Homo sapiens GAB2 – GRB2-associated-binding protein 2 (entries 1 to 127 of 254)

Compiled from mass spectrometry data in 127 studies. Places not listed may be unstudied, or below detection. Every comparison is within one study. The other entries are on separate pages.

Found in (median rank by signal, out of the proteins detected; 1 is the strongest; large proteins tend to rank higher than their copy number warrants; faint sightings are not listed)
* OVCAR-3 cells  no. 990 of 7300 (1 study)
* D283 Med cells  no. 2200 of 9600 (1 study)
* SEM cells  no. 2200 of 8100 (1 study)
* ALL-SIL cells  no. 1400 of 3300 (1 study)
* CA1 region of hippocampus  no. 1900 of 5300 (1 study)
* NBL-S cells  no. 1700 of 3900 (1 study)
* hippocampus  no. 2200 of 5300 (1 study)
* mature monocyte-derived dendritic cells (Homo sapiens with human herpesvirus 1)  no. 1800 of 3800 (1 study)
* KBM-7 cells  no. 2800 of 7500 (1 study)
* iPSC-derived cortical neurons  no. 2200 of 4600 (1 study)
* NALM-6 cells  no. 3000 of 8100 (1 study)
* SH-SY5Y cells  no. 3000 of 7500 (12 studies, middle half 2600 to 3900)
* mature monocyte-derived dendritic cells (Homo sapiens with human herpesvirus 2)  no. 2100 of 3800 (1 study)
* monocyte-derived mature dendritic cells (Homo sapiens with Human alphaherpesvirus 1)  no. 2200 of 3900 (1 study)
* mature monocyte-derived dendritic cells  no. 2200 of 3800 (1 study)
* germinal vesicle oocytes  no. 2700 of 6000 (1 study)
* monocyte-derived mature dendritic cells (Homo sapiens with Human alphaherpesvirus 2)  no. 2200 of 3900 (1 study)
* hippocampal graft (Homo sapiens with Mus musculus)  no. 3200 of 7600 (1 study)
* K029A cells  no. 3000 of 6600 (1 study)
* iPSC-derived neuronal cells  no. 3300 of 7600 (1 study)
* monocyte-derived mature dendritic cells  no. 2400 of 3900 (1 study)
* induced neurons  no. 3400 of 7800 (2 studies, 3300 to 3400)
* cortical organoids  no. 3200 of 6100 (1 study)
* skin-derived mast cells  no. 2600 of 4100 (1 study)
* TT cells  no. 3900 of 8100 (1 study)
* trophoblast stem cells  no. 3100 of 5200 (2 studies, 2400 to 3900)
* mesenchymal stem cells  no. 3800 of 7500 (1 study)
* K562 cells  no. 3800 of 7300 (10 studies, middle half 3200 to 4900)
* T cells  no. 3300 of 5400 (1 study)
* MDA-MB-468 cells  no. 4200 of 8800 (2 studies, 3800 to 4700)
* MEL202 R625G-DEG cells  no. 4100 of 7900 (1 study)
* ovarian clear cell carcinoma cells  no. 3600 of 6100 (1 study)
* iPSC-derived dopaminergic neurons  no. 4300 of 8800 (1 study)
* BE(2)-C cells  no. 4000 of 7400 (1 study)
* monocyte-derived macrophages  no. 3600 of 5700 (2 studies, 3300 to 3900)
* 2-cell embryo  no. 3700 of 6100 (1 study)
* NIH:OVCAR-3 cells  no. 3300 of 4900 (1 study)
* Caco-2 cells  no. 4100 of 7400 (1 study)
* SK-MEL-28 cells  no. 5000 of 11000 (1 study)
* pancreatic tumor  no. 4400 of 8200 (2 studies, 4100 to 4700)
* CD34+ hematopoietic stem/progenitor cells  no. 4100 of 7000 (1 study)
* trophectoderm-like cells  no. 4600 of 8600 (1 study)
* Caco-2 cells (Homo sapiens with Severe acute respiratory syndrome coronavirus 2)  no. 4300 of 7400 (1 study)
* prefrontal cortex  no. 4600 of 8500 (1 study)
* ovarian tumor  no. 4800 of 8900 (1 study)
* H460 cells  no. 4100 of 6500 (1 study)
* iPSC-derived retinal pigment epithelium  no. 4500 of 7600 (1 study)
* iPSC-derived macrophages  no. 4400 of 7200 (2 studies, 3300 to 5500)
* RS4;11 cells  no. 4000 of 5800 (1 study)
* NB1 cells  no. 4800 of 8300 (2 studies, 3500 to 6000)
* THP-1 cells  no. 4300 of 6200 (2 studies, 4200 to 4300)
* HAP1 cells  no. 4600 of 7200 (4 studies, 2900 to 5200)
* Mast97 cells  no. 5100 of 8700 (1 study)
* synovial membrane  no. 4600 of 7000 (1 study)
* LS180 cells  no. 5700 of 11000 (1 study)
* embryoid bodies  no. 4700 of 7200 (1 study)
* SK-N-BE(2) cells  no. 5000 of 7600 (1 study)
* H441 cells  no. 5200 of 7700 (2 studies, 5100 to 5300)
* 1321N1 cells  no. 6100 of 11000 (1 study)
* lentoid bodies  no. 5500 of 8700 (1 study)
* MEG-01 cells  no. 5100 of 7400 (1 study)
* iPSC-derived neural cells  no. 5400 of 8300 (1 study)
* MV4-11 cells  no. 5500 of 8400 (2 studies, 4600 to 6400)
* embryonic stem cells  no. 5700 of 8900 (1 study)
* NCI-H660 cells  no. 6000 of 9500 (1 study)
* HCT116 cells  no. 6400 of 11000 (1 study)
* colorectal tumor  no. 6300 of 10000 (1 study)
* KCNR cells  no. 6000 of 8700 (1 study)
* Merkel cell carcinoma xenograft tumor (Homo sapiens with Mus musculus)  no. 6600 of 11000 (1 study)
* MCF7 cells  no. 6100 of 8900 (1 study)
* foreskin fibroblasts  no. 6100 of 8800 (1 study)

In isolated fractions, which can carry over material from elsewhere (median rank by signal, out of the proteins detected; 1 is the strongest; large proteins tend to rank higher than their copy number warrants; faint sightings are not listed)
* MOLM-14 cells, extracellular vesicles  no. 110 of 2800 (1 study)

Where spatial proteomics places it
* cytosol  HEK293 cells

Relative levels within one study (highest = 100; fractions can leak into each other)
* haematopoietic and lymphoid cancer cell lines 100, ovary cancer cell lines 71, skin cancer cell lines 66, autonomic ganglia cancer cell lines 62, down to prostate cancer cell lines 19
* HCC1187 cells 100, HCC1937 cells 47, HCC1954 cells 25, MCF7 cells 23, down to HCC1569 cells 14
* CAL-51 cells 100, MCF7 cells 54, HCC1143 cells 53, HCC1419 cells 40, down to MDA-MB-157 cells 25
* MDA-MB-468 cells 100, HCC1599 cells 87, HCC1937 cells 68, SUM185PE cells 64, down to MDA-MB-453 cells 38
* embryoid bodies 100, embryonic stem cells 38, foreskin fibroblasts 33
* ALL-SIL cells 100, TMD5 cells 60, PEER cells 58, DND-41 cells 58, down to CCRF-SB cells 10
* TT cells 100, COR-L24 cells 12, KYSE-270 cells 11, SU.86.86 cells 7
* K562 cells 100, SK-MEL-2 cells 38, NCI-H2030 cells 29, SK-MEL-147 cells 25, down to LPS141 cells 5
* K562 cells 100, MOLM-16 cells 50, NOMO-1 cells 46

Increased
* human neural stem cells differentiated in culture for 14 days vs human neural stem cells in culture; 14 days of differentiation (PBS) vs undifferentiated: 1.7-fold (n=3)
* embryoid bodies differentiated from human hi12 iPSCs vs human hi12 induced pluripotent stem cells; embryoid bodies vs iPSCs: 1.3-fold (n=3)
* embryoid bodies differentiated from human HS980 embryonic stem cells vs human HS980 embryonic stem cells; embryoid body differentiation vs undifferentiated stem cells: 2.6-fold (n=3)
* FACS-sorted erythroid cells from in vitro differentiation of human CD34+ hematopoietic stem and progenitor cells; late basophilic stage vs proerythroblast/early basophilic stage: 3-fold (n=4)
* FACS-sorted erythroid cells from in vitro differentiation of human CD34+ hematopoietic stem and progenitor cells; polychromatophilic stage vs late basophilic stage: 3.4-fold (n=4)
* FACS-sorted erythroid cells from in vitro differentiation of human CD34+ hematopoietic stem and progenitor cells; orthochromatic stage vs polychromatophilic stage: 3.7-fold (n=4)
* NP-40-insoluble fraction of human IMR90 lung fibroblasts; replicative senescent vs proliferative, both ATP-supplemented: 1.9-fold (n=4)
* H9 human embryonic stem cells differentiating into induced neurons by NGN2 induction; day 2 vs day 0 of neuronal differentiation: 1.4-fold (n=2)
* H9 human embryonic stem cells differentiating into induced neurons by NGN2 induction; day 4 vs day 0 of neuronal differentiation: 1.6-fold (n=2)
* H9 human embryonic stem cells differentiating into induced neurons by NGN2 induction; day 6 vs day 0 of neuronal differentiation: 2.7-fold (n=2)
* H9 human embryonic stem cells differentiating into induced neurons by NGN2 induction; day 8 vs day 0 of neuronal differentiation: 3.3-fold (n=2); this study has 2 more such comparisons
* human iPSC-derived cells carrying doxycycline-inducible NGN2, cultured feeder-free; day 7 of neuronal induction vs undifferentiated iPSCs: quantified only in Day 7 neurons (n=3)
* human iPSC-derived cells carrying doxycycline-inducible NGN2, cultured feeder-free; day 14 of neuronal induction vs undifferentiated iPSCs: quantified only in Day 14 neurons (n=3)
* human induced pluripotent stem cells differentiated into keratinocytes in culture; day 17 of differentiation vs day 0: 2-fold (n=5)
* human KOLF2.1J iPSCs differentiated into neurons in culture; day 7 of neuronal differentiation vs undifferentiated iPSCs: 3.9-fold (n=5)
* human KOLF2.1J iPSCs differentiated into neurons in culture; day 10 of neuronal differentiation vs undifferentiated iPSCs: 6.6-fold (n=5)
* human KOLF2.1J iPSCs differentiated into neurons in culture; day 14 of neuronal differentiation vs undifferentiated iPSCs: 6.1-fold (n=5)
* human KOLF2.1J iPSCs differentiated into neurons in culture; day 21 of neuronal differentiation vs undifferentiated iPSCs: 5.9-fold (n=5)
* human KOLF2.1J iPSCs differentiated into neurons in culture; day 28 of neuronal differentiation vs undifferentiated iPSCs: 6.4-fold (n=5)
* human NGN3-inducible iPSC-derived neurons (NGN3m line) differentiated in culture; day 5 vs day 3 of doxycycline-induced NGN3 differentiation: quantified only in Day 5 (n=3)
* human Ff-I01 iPSCs differentiated into hepatocyte-like cells in 2D culture; day 4 of differentiation vs day 0 iPSCs: 3-fold (n=2)
* human Ff-I01 iPSCs differentiated into hepatocyte-like cells in 2D culture; day 7 of differentiation vs day 0 iPSCs: 2.8-fold (n=3)
* human Ff-I01 iPSCs differentiated into hepatocyte-like cells in 2D culture; day 9 of differentiation vs day 0 iPSCs: 2.3-fold (n=3)
* human Ff-I01 iPSCs differentiated into hepatocyte-like cells in 2D culture; day 11 of differentiation vs day 0 iPSCs: 2-fold (n=3)
* human LUHMES cells differentiated towards neurons in culture; day 15 of differentiation vs day 0, wild type: quantified only in WT day 15 (n=3)
* early-stage non-small cell lung cancer tumours; large cell neuroendocrine carcinoma vs adenocarcinoma: 1.3-fold (n=10)
* human OVCAR-8 ovarian cancer cells; ATG9A knockout vs sgGAL4 control: 1.5-fold (n=3)
* human ReNcell neural stem cells differentiated into neurons; day 3 vs day 0 of neuronal induction, 2D culture: 1.5-fold (n=2)
* human ReNcell neural stem cells differentiated into neurons; day 8 vs day 0 of neuronal induction, 2D culture: 3-fold (n=2)
* human ReNcell neural stem cells differentiated into neurons; day 18 vs day 0 of neuronal induction, 2D culture: 3-fold (n=2)
* human ReNcell neural stem cells differentiated into neurons; day 18 vs day 0 of neuronal induction, 3D culture: 2.4-fold (n=2)
* in vitro differentiated human SGBS adipocytes; 10 µM TBBPA vs DMSO (4 days): 1.6-fold (n=4)
* human SH-SY5Y neuroblastoma cells; differentiated vs undifferentiated, wild type: 1.8-fold (n=3)
* human SH-SY5Y neuroblastoma cells; retinoic acid then retinoic acid plus TPA in 10% FBS for 6 days vs undifferentiated: 1.6-fold (n=3)
* human SH-SY5Y neuroblastoma cells; retinoic acid in 3% FBS for 6 days vs undifferentiated: 1.6-fold (n=3)
* human SH-SY5Y neuroblastoma cells; retinoic acid then retinoic acid plus TPA in 3% FBS for 6 days vs undifferentiated: 1.5-fold (n=3)
* human naive pluripotent stem cells differentiated in 2D culture toward trophectoderm; 2% DMSO vs N2B27 medium without DMSO: 1.6-fold

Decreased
* primary B cells isolated from human peripheral blood and cultured; EBV infection (4 days) vs uninfected: 2.5-fold (n=3)
* primary B cells isolated from human peripheral blood and cultured; EBV infection (7 days) vs uninfected: 2-fold (n=3)
* primary B cells isolated from human peripheral blood and cultured; EBV infection (14 days) vs uninfected: 1.6-fold (n=3)
* primary B cells isolated from human peripheral blood and cultured; EBV infection (28 days) vs uninfected: 2-fold (n=3)
* human IMR90 lung fibroblasts; replicative senescent vs proliferative cells: 1.7-fold (n=4)
* human IMR90 lung fibroblasts; 8 uM Bortezomib (4 h) vs untreated, senescent cells: 1.8-fold (n=4)
* human JMSU1 bladder cancer cells; erdafitinib-resistant vs parental: 2.5-fold (n=3)
* human K029A melanoma cells; chronic BRAF-inhibitor resistant vs parental, both DMSO-treated: 3.6-fold (n=3)